NAE1 (NEDD8-activating enzyme E1 regulatory subunit), Macaca fascicularis

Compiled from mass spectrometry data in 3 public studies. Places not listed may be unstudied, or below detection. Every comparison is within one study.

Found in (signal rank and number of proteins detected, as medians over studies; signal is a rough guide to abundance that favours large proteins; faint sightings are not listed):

- sperm — rank 820 of 1500 (1 study)
- spinal cord — rank 1500 of 5200 (1 study)
- cerebral cortex — rank 1700 of 5300 (1 study)
- liver — rank 2300 of 4300 (1 study)